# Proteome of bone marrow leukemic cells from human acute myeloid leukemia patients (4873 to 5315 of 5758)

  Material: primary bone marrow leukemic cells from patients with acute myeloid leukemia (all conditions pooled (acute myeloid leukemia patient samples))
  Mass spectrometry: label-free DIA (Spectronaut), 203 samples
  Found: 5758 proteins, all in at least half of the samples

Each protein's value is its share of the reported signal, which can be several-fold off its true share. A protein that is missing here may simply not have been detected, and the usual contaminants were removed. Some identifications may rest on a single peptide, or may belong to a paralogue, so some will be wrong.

rank	gene	abundance (ppm)	seen_in
4873	CCDC88A	7	197/203
4874	SGPL1	7	187/203
4875	HERC4	6.9	196/203
4876	COG8	6.9	182/203
4877	TDP2	6.9	175/203
4878	S100B	6.9	153/203
4879	HAUS5	6.9	185/203
4880	POGK	6.9	140/203
4881	CGAS	6.9	182/203
4882	SLC1A4	6.9	181/203
4883	MED19	6.9	109/203
4884	RPP40	6.9	165/203
4885	NCOR2	6.9	184/203
4886	SLC30A1	6.9	134/203
4887	IQSEC1	6.9	177/203
4888	FTO	6.9	193/203
4889	FUT4	6.9	125/203
4890	CCDC91	6.9	164/203
4891	PGPEP1	6.9	119/203
4892	RNASEL	6.9	184/203
4893	ENGASE	6.9	184/203
4894	TRIAP1	6.8	161/203
4895	EXOSC1	6.8	176/203
4896	DPH5	6.8	122/203
4897	IGFLR1	6.8	151/203
4898	SLC35A3	6.8	131/203
4899	NOM1	6.8	195/203
4900	BCL7C	6.8	122/203
4901	TRERF1	6.8	147/203
4902	CLDND1	6.8	151/203
4903	IPO4	6.8	199/203
4904	SUPT20H	6.8	164/203
4905	TEC	6.8	173/203
4906	GTPBP3	6.7	197/203
4907	NDRG2	6.7	133/203
4908	AGMAT	6.7	132/203
4909	LIN54	6.7	176/203
4910	DEPTOR	6.7	178/203
4911	NFATC2	6.7	172/203
4912	SDSL	6.7	138/203
4913	CIAO3	6.7	181/203
4914	RWDD4	6.7	134/203
4915	TNFSF13	6.7	174/203
4916	TBC1D17	6.7	184/203
4917	RTN2	6.7	153/203
4918	MCRS1	6.7	169/203
4919	ARID4B	6.7	186/203
4920	FGD2	6.7	126/203
4921	TSC2	6.7	188/203
4922	RNASE6	6.7	117/203
4923	SIRT1	6.6	170/203
4924	MRPS30	6.6	188/203
4925	AP5Z1	6.6	196/203
4926	EXOC6	6.6	202/203
4927	NME4	6.6	142/203
4928	MAN2A2	6.6	188/203
4929	CEP120	6.6	199/203
4930	ZBTB8OS	6.6	169/203
4931	MRPL42	6.6	177/203
4932	ABT1	6.6	172/203
4933	UFSP2	6.6	189/203
4934	ZNF280C	6.6	171/203
4935	GPATCH1	6.6	190/203
4936	YPEL5	6.6	150/203
4937	SLC27A5	6.6	184/203
4938	TRMT61B	6.6	189/203
4939	UCK2	6.5	171/203
4940	RBM45	6.5	197/203
4941	ATL1	6.5	180/203
4942	NCOA6	6.5	146/203
4943	CRACR2A	6.5	197/203
4944	OSBPL11	6.5	156/203
4945	PHIP	6.5	201/203
4946	MTM1	6.5	176/203
4947	TRUB1	6.5	193/203
4948	SPATA20	6.5	147/203
4949	POFUT2	6.5	156/203
4950	SIKE1	6.5	195/203
4951	SPAST	6.5	155/203
4952	ARL14EP	6.5	154/203
4953	CLASRP	6.5	175/203
4954	BRAT1	6.5	189/203
4955	GINS3	6.5	172/203
4956	ARFGEF2	6.4	191/203
4957	SLC35E1	6.4	149/203
4958	TBC1D2B	6.4	196/203
4959	GPATCH11	6.4	184/203
4960	GCHFR	6.4	123/203
4961	OSBPL5	6.4	183/203
4962	MANEA	6.4	128/203
4963	AARSD1	6.4	164/203
4964	ELP4	6.4	166/203
4965	JAML	6.4	140/203
4966	KIAA1143	6.4	143/203
4967	WDHD1	6.4	188/203
4968	WDR7	6.4	170/203
4969	MT-ATP6	6.4	134/203
4970	GIMAP2	6.4	190/203
4971	TRAPPC8	6.4	198/203
4972	TANK	6.4	123/203
4973	ANAPC5	6.4	195/203
4974	SDF4	6.4	159/203
4975	NFE2	6.3	167/203
4976	OGFOD3	6.3	159/203
4977	MALSU1	6.3	183/203
4978	MROH1	6.3	198/203
4979	MAPK9	6.3	138/203
4980	MON2	6.3	197/203
4981	FASTKD2	6.3	195/203
4982	PGS1	6.3	195/203
4983	HLA-DOA	6.3	150/203
4984	HOXA10	6.3	115/203
4985	ZBED1	6.3	175/203
4986	CAV1	6.3	103/203
4987	GALE	6.3	188/203
4988	ERAL1	6.3	189/203
4989	LRSAM1	6.2	184/203
4990	GLTP	6.2	138/203
4991	RNF220	6.2	157/203
4992	PNPLA2	6.2	179/203
4993	PSAT1	6.2	135/203
4994	MAP7D1	6.2	149/203
4995	ATP11B	6.2	199/203
4996	OSBPL1A	6.2	181/203
4997	NFRKB	6.2	146/203
4998	OSGEPL1	6.2	176/203
4999	ABCB8	6.2	119/203
5000	CAMK1D	6.2	133/203
5001	PUS7	6.2	178/203
5002	SEPHS2	6.2	198/203
5003	AGO3	6.2	166/203
5004	DUSP11	6.2	158/203
5005	NEMF	6.2	149/203
5006	ADAM17	6.2	163/203
5007	ING3	6.2	142/203
5008	HDAC7	6.2	154/203
5009	TAF2	6.2	189/203
5010	GTPBP6	6.2	180/203
5011	SMARCAL1	6.2	187/203
5012	GIMAP7	6.1	146/203
5013	CLK2	6.1	176/203
5014	THADA	6.1	155/203
5015	MAPK8	6.1	160/203
5016	GBP5	6.1	158/203
5017	SGF29	6.1	200/203
5018	MAP2K6	6.1	152/203
5019	PDPK1	6.1	149/203
5020	MYH10	6.1	163/203
5021	C3orf38	6.1	146/203
5022	OGFRL1	6.1	184/203
5023	ERCC1	6.1	189/203
5024	FMR1	6.1	192/203
5025	UBN1	6.1	176/203
5026	IRF2BPL	6.1	134/203
5027	IFIT5	6.1	187/203
5028	GSTM3	6.1	126/203
5029	MOV10	6.1	149/203
5030	PNISR	6.1	197/203
5031	DCTN4	6.1	168/203
5032	PTK2	6.1	123/203
5033	PTGR1	6.1	154/203
5034	RAPGEF6	6	173/203
5035	NUDT18	6	186/203
5036	TCP11L1	6	187/203
5037	KLHL36	6	164/203
5038	GZMM	6	189/203
5039	CCDC134	6	190/203
5040	ACOT11	6	155/203
5041	ATF7	6	156/203
5042	DPY19L1	6	185/203
5043	BRAF	6	154/203
5044	FGL2	6	117/203
5045	NSRP1	6	147/203
5046	RPUSD3	6	158/203
5047	TFAP4	6	178/203
5048	KDM5C	6	153/203
5049	CSNK1G1	6	183/203
5050	MED7	5.9	156/203
5051	POP4	5.9	122/203
5052	ITCH	5.9	162/203
5053	TAF1	5.9	171/203
5054	YIPF3	5.9	119/203
5055	ECHDC3	5.9	176/203
5056	BAZ2A	5.9	136/203
5057	PIAS1	5.9	181/203
5058	SAMD9	5.9	191/203
5059	THUMPD3	5.9	163/203
5060	ATG13	5.9	176/203
5061	RANGRF	5.9	159/203
5062	ACP6	5.9	154/203
5063	MITD1	5.9	122/203
5064	ACTR6	5.9	107/203
5065	KMT2A	5.9	183/203
5066	GSE1	5.9	179/203
5067	CBX4	5.9	145/203
5068	GPR107	5.9	198/203
5069	CHPF2	5.9	132/203
5070	ADI1	5.9	143/203
5071	NCK2	5.9	148/203
5072	MED9	5.8	184/203
5073	ORMDL1	5.8	185/203
5074	SIN3B	5.8	188/203
5075	PRMT6	5.8	152/203
5076	PXK	5.8	167/203
5077	KDM5A	5.8	188/203
5078	TAF7	5.8	198/203
5079	SRFBP1	5.8	160/203
5080	RBP4	5.8	102/203
5081	TARBP2	5.8	154/203
5082	SVIL	5.8	180/203
5083	UTP20	5.8	200/203
5084	C18orf32	5.8	167/203
5085	BLOC1S3	5.8	152/203
5086	FYCO1	5.8	171/203
5087	CLASP1	5.8	192/203
5088	DDX28	5.8	132/203
5089	SENP7	5.8	191/203
5090	TLK2	5.8	189/203
5091	TMOD1	5.7	112/203
5092	POM121C	5.7	188/203
5093	KDM6A	5.7	192/203
5094	USP48	5.7	198/203
5095	SMIM15	5.7	120/203
5096	HECA	5.7	190/203
5097	CNTRL	5.7	190/203
5098	SLC35B3	5.7	171/203
5099	PITPNM1	5.7	176/203
5100	HGFAC	5.7	131/203
5101	MEAK7	5.7	193/203
5102	FCHO1	5.7	126/203
5103	INPP5K	5.7	201/203
5104	SARDH	5.7	160/203
5105	PPFIA1	5.7	170/203
5106	ARHGEF40	5.7	165/203
5107	CEP128	5.7	192/203
5108	PIP4K2C	5.7	183/203
5109	RHOF	5.6	125/203
5110	TRIM56	5.6	181/203
5111	DUS3L	5.6	164/203
5112	RREB1	5.6	183/203
5113	FANCI	5.6	185/203
5114	DENND4A	5.6	183/203
5115	ERO1B	5.6	155/203
5116	OLFM4	5.6	104/203
5117	CLCC1	5.6	195/203
5118	HLA-DQA1	5.6	102/203
5119	DDX10	5.6	193/203
5120	INPP1	5.6	128/203
5121	GUF1	5.6	169/203
5122	CEP135	5.6	190/203
5123	SEC24A	5.6	202/203
5124	NUDT15	5.5	160/203
5125	ABRAXAS1	5.5	185/203
5126	TPST2	5.5	130/203
5127	GALM	5.5	141/203
5128	DHX40	5.5	174/203
5129	NPR3	5.5	139/203
5130	RABGAP1	5.5	174/203
5131	ZNF740	5.5	196/203
5132	KDELR2	5.5	181/203
5133	FAAH	5.5	109/203
5134	POMGNT2	5.5	146/203
5135	COG3	5.5	153/203
5136	NDUFAF6	5.5	197/203
5137	USP28	5.5	139/203
5138	KDM1B	5.5	113/203
5139	VWA5A	5.5	130/203
5140	KAT6A	5.5	142/203
5141	LTN1	5.5	189/203
5142	KRTCAP2	5.5	160/203
5143	TONSL	5.5	160/203
5144	ACAD10	5.4	173/203
5145	SEPTIN8	5.4	153/203
5146	BCKDK	5.4	147/203
5147	CHUK	5.4	168/203
5148	RPL22L1	5.4	102/203
5149	PYHIN1	5.4	113/203
5150	GUCY1B1	5.4	176/203
5151	MRM2	5.4	145/203
5152	ANKS1A	5.4	172/203
5153	ZNF672	5.4	140/203
5154	SNRNP27	5.4	121/203
5155	SLC4A2	5.4	176/203
5156	RBL2	5.4	165/203
5157	RSBN1	5.4	157/203
5158	AGTPBP1	5.4	184/203
5159	POLA1	5.3	188/203
5160	HRG	5.3	176/203
5161	USP36	5.3	151/203
5162	UBR1	5.3	194/203
5163	KIF2C	5.3	178/203
5164	FOXJ3	5.3	166/203
5165	DPH1	5.3	172/203
5166	GOLGA8O/GOLGA8N/GOLGA8Q/…	5.3	155/203
5167	C5orf24	5.3	119/203
5168	POLA2	5.3	160/203
5169	ASRGL1	5.3	142/203
5170	HEATR3	5.2	191/203
5171	COG1	5.2	190/203
5172	PPM1N	5.2	102/203
5173	CDK4	5.2	159/203
5174	AGO2	5.2	180/203
5175	ANKRD27	5.2	189/203
5176	JMJD1C	5.2	150/203
5177	ZNF346	5.2	175/203
5178	RAB9B	5.2	169/203
5179	ERCC4	5.2	199/203
5180	PPCDC	5.2	186/203
5181	NFKB2	5.2	130/203
5182	DHPS	5.2	129/203
5183	ATXN2	5.1	184/203
5184	DICER1	5.1	176/203
5185	ZMYM4	5.1	177/203
5186	ITFG1	5.1	195/203
5187	TDRD7	5.1	149/203
5188	FAM169A	5.1	149/203
5189	CDK2AP1/CDK2AP2	5.1	145/203
5190	CARD6	5.1	193/203
5191	LRRC8D	5.1	189/203
5192	RICTOR	5.1	185/203
5193	TOP3A	5.1	173/203
5194	UBE2Q1	5.1	181/203
5195	DSCC1	5.1	148/203
5196	FSAF1	5.1	136/203
5197	POMP	5	172/203
5198	NECAP1	5	165/203
5199	PRXL2A	5	135/203
5200	STK25	5	174/203
5201	MED20	5	146/203
5202	ATF2	5	108/203
5203	SLC25A30	5	134/203
5204	XPO6	5	184/203
5205	ACBD6	5	164/203
5206	CNNM3	5	174/203
5207	NFATC3	5	120/203
5208	ZNF574	5	171/203
5209	ARFGAP3	5	194/203
5210	JUNB	5	139/203
5211	TPRG1L	5	138/203
5212	IFIT1	5	191/203
5213	GOLIM4	5	200/203
5214	TOPBP1	5	158/203
5215	UTP25	4.9	196/203
5216	EGLN1	4.9	163/203
5217	SPC24	4.9	135/203
5218	NDUFAF1	4.9	166/203
5219	ING4	4.9	139/203
5220	IDS	4.9	156/203
5221	CCNL2	4.9	173/203
5222	MAU2	4.9	197/203
5223	KIF4A	4.9	183/203
5224	TGFBR1	4.9	173/203
5225	CYB5R4	4.9	183/203
5226	MCUR1	4.9	148/203
5227	SLC33A1	4.9	202/203
5228	SHKBP1	4.9	162/203
5229	TLE5	4.9	160/203
5230	LHFPL2	4.9	115/203
5231	NRBF2	4.9	123/203
5232	HAUS3	4.8	191/203
5233	B3GLCT	4.8	165/203
5234	PEX5	4.8	127/203
5235	GFI1	4.8	126/203
5236	PDSS2	4.8	189/203
5237	DNAJB4	4.8	175/203
5238	PSD4	4.8	184/203
5239	CASP9	4.8	122/203
5240	CARNMT1	4.8	193/203
5241	TMEM201	4.8	178/203
5242	GTPBP10	4.8	197/203
5243	GAS7	4.8	173/203
5244	SNX8	4.8	128/203
5245	GNA11	4.8	103/203
5246	RAB29	4.8	154/203
5247	ANKRD22	4.8	156/203
5248	INPP4B	4.8	140/203
5249	CLEC5A	4.7	130/203
5250	ZNF451	4.7	183/203
5251	TOM1L2	4.7	132/203
5252	CEP131	4.7	137/203
5253	DNM1	4.7	122/203
5254	ZNF146	4.7	154/203
5255	PHACTR4	4.7	153/203
5256	NRDE2	4.7	187/203
5257	PTK7	4.7	142/203
5258	CLIC2	4.7	143/203
5259	ZNF362	4.7	185/203
5260	DAPP1	4.7	148/203
5261	MVD	4.7	117/203
5262	DDX59	4.7	149/203
5263	CFAP20	4.7	157/203
5264	CBX2	4.7	144/203
5265	CERS4	4.7	125/203
5266	HELZ	4.7	178/203
5267	TUT7	4.7	192/203
5268	CCDC82	4.6	186/203
5269	FOXN3/FOXN2	4.6	175/203
5270	TMEM177	4.6	129/203
5271	MICU2	4.6	156/203
5272	POSTN	4.6	137/203
5273	HAUS6	4.6	143/203
5274	KAT5	4.6	188/203
5275	FPR1	4.6	118/203
5276	LGALSL	4.6	171/203
5277	PPM1H	4.6	135/203
5278	ARFIP2	4.6	176/203
5279	VPS50	4.6	182/203
5280	MAP3K7	4.6	106/203
5281	AFF4	4.6	152/203
5282	CEP250	4.6	191/203
5283	PIGN	4.6	195/203
5284	PIKFYVE	4.6	181/203
5285	ABRACL	4.6	146/203
5286	DIP2A	4.6	173/203
5287	PHACTR2	4.6	140/203
5288	WBP4	4.6	141/203
5289	SDHAF1	4.6	166/203
5290	TRMT11	4.6	179/203
5291	TNS1	4.5	130/203
5292	RAD54L2	4.5	167/203
5293	TMEM94	4.5	143/203
5294	SLC12A6	4.5	195/203
5295	MATK	4.5	153/203
5296	ZNF384	4.5	163/203
5297	ARL5A	4.5	177/203
5298	CARMIL2	4.5	172/203
5299	RXRA	4.5	174/203
5300	PIK3R2	4.5	168/203
5301	CWF19L2	4.5	160/203
5302	DOCK7	4.5	145/203
5303	SIK3	4.5	111/203
5304	RAVER2	4.5	169/203
5305	FBXW2	4.5	140/203
5306	NUDT6	4.5	134/203
5307	CLK3	4.5	146/203
5308	CDC123	4.5	116/203
5309	GRAP	4.5	108/203
5310	ZWILCH	4.4	188/203
5311	ELP2	4.4	133/203
5312	CBFA2T3	4.4	158/203
5313	HMBOX1	4.4	133/203
5314	GCC1	4.4	119/203
5315	CEP57	4.4	137/203